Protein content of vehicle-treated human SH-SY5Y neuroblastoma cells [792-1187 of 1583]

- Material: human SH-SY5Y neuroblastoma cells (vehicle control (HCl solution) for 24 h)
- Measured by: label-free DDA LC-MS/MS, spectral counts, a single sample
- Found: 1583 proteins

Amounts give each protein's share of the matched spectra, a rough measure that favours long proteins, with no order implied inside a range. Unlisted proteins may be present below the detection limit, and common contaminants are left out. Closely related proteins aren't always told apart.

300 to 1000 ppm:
gene name	accession
ABCE1	P61221
ACSL3	O95573
ADD1	P35611
ADH5	P11766
ARPC3	O15145
ATAD1	Q8NBU5
BLVRA	P53004
BOLA2	Q9H3K6
CAPZA1	P52907
CAST	P20810
CCDC124	Q96CT7
CDK1	P06493
CHID1	Q9BWS9
CNPY2	Q9Y2B0
COX5B	P10606
CTSD	P07339
CUL1	Q13616
DAZAP1	Q96EP5
DCLK1	O15075
DDAH2	O95865
DDX42	Q86XP3
DHRS7	Q9Y394
DIS3	Q9Y2L1
DKC1	O60832
DLST	P36957
DNAJB1	P25685
DNMT3A	Q9Y6K1
EDC4	Q6P2E9
EEF1B2	P24534
EIF2A	Q9BY44
EIF3G	O75821
EIF3J	O75822
EIF4H	Q15056
ENAH	Q8N8S7
ERLIN2	O94905
FAM98B	Q52LJ0
FKBP10	Q96AY3
FSD1	Q9BTV5
FTSJ3	Q8IY81
GNB1	P62873
GPRIN1	Q7Z2K8
GSTO1	P78417
HADH	Q16836
HEXA	P06865
HNRNPAB	Q99729
HP1BP3	Q5SSJ5
HPCAL1	P37235
HRAS	P01112
IGFBP2	P18065
IMPA1	P29218
LAMB1	P07942
LMAN1	P49257
LMAN2	Q12907
LYPLA2	O95372
MCTS1	Q9ULC4
MRPL28	Q13084
MRPS22	P82650
MT-CO2	P00403
MYO1C	O00159
NACA	Q13765
NAP1L1	P55209
NAPA	P54920
NCAPG	Q9BPX3
NCBP1	Q09161
NCKAP1	Q9Y2A7
NDUFA5	Q16718
NDUFA8	P51970
NDUFC2	O95298
NSF	P46459
NUP160	Q12769
NUP62	P37198
P4HA1	P13674
PAPSS1	O43252
PDS5B	Q9NTI5
PEPD	P12955
PFDN5	Q99471
PFKL	P17858
PIGS	Q96S52
PLAA	Q9Y263
PLD3	Q8IV08
PMPCA	Q10713
POR	P16435
PPME1	Q9Y570
PPP2R5E	Q16537
PRDX3	P30048
PRKRA	O75569
PRPF40A	O75400
PRPF6	O94906
PSMA2	P25787
PSMA3	P25788
PSMA4	P25789
PSMA5	P28066
PSMB1	P20618
PSMB3	P49720
PTGES3	Q15185
PTK7	Q13308
PTRH2	Q9Y3E5
RAB2A	P61019
RAB3D	O95716
RAB5C	P51148
RAC1	P63000
RANGAP1	P46060
RFTN1	Q14699
RNPS1	Q15287
RPL32	P62910
RPS15	P62841
SACM1L	Q9NTJ5
SART1	O43290
SART3	Q15020
SCAMP3	O14828
SCARB2	Q14108
SCG2	P13521
SCP2	P22307
SEC13	P55735
SH3GL1	Q99961
SKP1	P63208
SLC25A24	Q6NUK1
SLC25A3	Q00325
SLIRP	Q9GZT3
SMC2	O95347
SNRPD1	P62314
SRI	P30626
SRP54	P61011
SRPRB	Q9Y5M8
SRRM1	Q8IYB3
STAG2	Q8N3U4
STAU1	O95793
STRA6	Q9BX79
SUCLG1	P53597
TAGLN3	Q9UI15
TBCB	Q99426
TBL2	Q9Y4P3
TBL3	Q12788
TECR	Q9NZ01
THOC2	Q8NI27
TIMM50	Q3ZCQ8
TMOD1	P28289
TPD52L2	O43399
TPM3	P06753
USP10	Q14694
UTP18	Q9Y5J1
WBP11	Q9Y2W2

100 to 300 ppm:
gene name	protein id
ABCF2	Q9UG63
ACAD9	Q9H845
ACOT9	Q9Y305
ACTL6A	O96019
AFG3L2	Q9Y4W6
AGK	Q53H12
AIMP1	Q12904
AIMP2	Q13155
ANXA7	P20073
AP2M1	Q96CW1
AP3B2	Q13367
AP3M1	Q9Y2T2
APRT	P07741
ARF1	P84077
ARHGEF2	Q92974
ARID1A	O14497
ARL6IP5	O75915
ASL	P04424
ATL3	Q6DD88
ATP1A3	P13637
ATP5F1D	P30049
ATP5PD	O75947
ATP5PF	P18859
ATP6V1E1	P36543
ATPAF2	Q8N5M1
BANF1	O75531
BIN1	O00499
BLMH	Q13867
BROX	Q5VW32
BUD31	P41223
BYSL	Q13895
CAMK4	Q16566
CAPRIN1	Q14444
CHAMP1	Q96JM3
CHCHD3	Q9NX63
CHORDC1	Q9UHD1
CIAPIN1	Q6FI81
CIRBP	Q14011
CISD2	Q8N5K1
CKMT1A	P12532
CLINT1	Q14677
CNBP	P62633
CNTN1	Q12860
COLGALT1	Q8NBJ5
COPE	O14579
COPS4	Q9BT78
COX17	Q14061
COX6B1	P14854
CPSF2	Q9P2I0
CRELD2	Q6UXH1
CRYZ	Q08257
CSRP2	Q16527
CTBP2	P56545
CUL3	Q13618
CUL4A	Q13619
CYP51A1	Q16850
DDX19A	Q9NUU7
DDX46	Q7L014
DHPS	P49366
DNAJC10	Q8IXB1
DNAJC9	Q8WXX5
DPP7	Q9UHL4
DPY30	Q9C005
DYNLT1	P63172
ECH1	Q13011
EIF1	P41567
EIF3D	O15371
EIF3H	O15372
EMC1	Q8N766
ERGIC1	Q969X5
FAF2	Q96CS3
FDXR	P22570
FIS1	Q9Y3D6
FKBP3	Q00688
FLAD1	Q8NFF5
FLII	Q13045
GAA	P10253
GFUS	Q13630
GGH	Q92820
GNAO1	P09471
GNAQ	P50148
GNS	P15586
GOLIM4	O00461
GOT1	P17174
GRSF1	Q12849
GSPT1	P15170
GUK1	Q16774
GUSB	P08236
H2AZ1	P0C0S5
HDGFL3	Q9Y3E1
HDHD5	Q9BXW7
HEXB	P07686
HID1	Q8IV36
HM13	Q8TCT9
HNRNPH2	P55795
HNRNPLL	Q8WVV9
HPRT1	P00492
HSD17B12	Q53GQ0
IDH3A	P50213
INTS3	Q68E01
IRGQ	Q8WZA9
ITPA	Q9BY32
KDM1A	O60341
KPNA3	O00505
KPNA4	O00629
LARP1	Q6PKG0
LGALS3BP	Q08380
LRRFIP1	Q32MZ4
LSM7	Q9UK45
LUC7L3	O95232
MACROD1	Q9BQ69
MAT2B	Q9NZL9
MDK	P21741
MESD	Q14696
MFAP1	P55081
MLEC	Q14165
MRPL1	Q9BYD6
MRPL11	Q9Y3B7
MRPL16	Q9NX20
MRPL38	Q96DV4
MRPL4	Q9BYD3
MRPS27	Q92552
MRTO4	Q9UKD2
MSI2	Q96DH6
MTAP	Q13126
MTX1	Q13505
MYG1	Q9HB07
NCLN	Q969V3
NDUFA9	Q16795
NDUFAB1	O14561
NDUFV2	P19404
NEDD8	Q15843
NLN	Q9BYT8
NOL6	Q9H6R4
NOP2	P46087
NSDHL	Q15738
NUP107	P57740
NUP188	Q5SRE5
NUP85	Q9BW27
NUTF2	P61970
NXF1	Q9UBU9
OCIAD1	Q9NX40
P3H1	Q32P28
PAK2	Q13177
PC	P11498
PCMT1	P22061
PCOLCE	Q15113
PDAP1	Q13442
PDCD6	O75340
PFDN2	Q9UHV9
PGAM5	Q96HS1
PGM3	O95394
PGRMC1	O00264
PHF5A	Q7RTV0
PICALM	Q13492
PNP	P00491
PPA2	Q9H2U2
PPP6R3	Q5H9R7
PRCP	P42785
PRKAR2B	P31323
PRPF31	Q8WWY3
PRXL2A	Q9BRX8
PSMB4	P28070
PSMD4	P55036
PSPC1	Q8WXF1
PTCD3	Q96EY7
PTPA	Q15257
RAB3GAP2	Q9H2M9
RAB6A	P20340
RABL6	Q3YEC7
RAD23A	P54725
RANBP3	Q9H6Z4
RBM12	Q9NTZ6
RBM20	Q5T481
RBM3	P98179
RBM8A	Q9Y5S9
RCC1	P18754
REEP5	Q00765
RELA	Q04206
RFC4	P35249
RHOT2	Q8IXI1
RIC8A	Q9NPQ8
ROCK1	Q13464
RPA2	P15927
RPL11	P62913
RPL14	P50914
RPL19	P84098
RPL24	P83731
RPL26	P61254
RPL30	P62888
RPL36	Q9Y3U8
RPLP1	P05386
RPRD1B	Q9NQG5
RPS20	P60866
RPS21	P63220
RPS23	P62266
RPS26	P62854
RRBP1	Q9P2E9
RSF1	Q96T23
RSL1D1	O76021
RTN1	Q16799
S100A6	P06703
SAR1A	Q9NR31
SDF4	Q9BRK5
SEC23IP	Q9Y6Y8
SEC61A1	P61619
SERPINB6	P35237
SF3A2	Q15428
SF3B4	Q15427
SLC1A5	Q15758
SLC25A1	P53007
SLC25A10	Q9UBX3
SLC7A5	Q01650
SMARCD1	Q96GM5
SMARCE1	Q969G3
SMCHD1	A6NHR9
SNRPA	P09012
SNRPD3	P62318
SNX3	O60493
SORD	Q00796
SPCS2	Q15005
SRP14	P37108
ST13P5	Q8NFI4
STT3B	Q8TCJ2
SUB1	P53999
SUPT6H	Q7KZ85
SYMPK	Q92797
TAF15	Q92804
TCF4	P15884
TFAP2B	Q92481
TFG	Q92734
TIMM13	Q9Y5L4
TIMM44	O43615
TIPRL	O75663
TMED4	Q7Z7H5
TMX3	Q96JJ7
TOMM40	O96008
TOP2A	P11388
TP53BP1	Q12888
TPD52	P55327
TPT1	P13693
TRA2B	P62995
TRIR	Q9BQ61
TRMT112	Q9UI30
TXNRD1	Q16881
U2AF1	Q01081
UBE2V1	Q13404
UBQLN4	Q9NRR5
UCHL5	Q9Y5K5
UNC45A	Q9H3U1
USP39	Q53GS9
VDAC3	Q9Y277
ZNF326	Q5BKZ1
ZRANB2	O95218